# PADG_03326, 40S ribosomal protein S9 in Paracoccidioides brasiliensis

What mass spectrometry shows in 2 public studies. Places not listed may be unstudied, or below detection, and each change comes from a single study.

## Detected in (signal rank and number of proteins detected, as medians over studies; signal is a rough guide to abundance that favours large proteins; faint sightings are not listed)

cultured cells | #430 of 1800 (1 study)
yeast cells | #660 of 1200 (1 study)

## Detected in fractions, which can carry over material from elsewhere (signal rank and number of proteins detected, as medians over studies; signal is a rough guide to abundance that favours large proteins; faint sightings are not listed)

cultured cells, extracellular vesicles | #59 of 660 (1 study)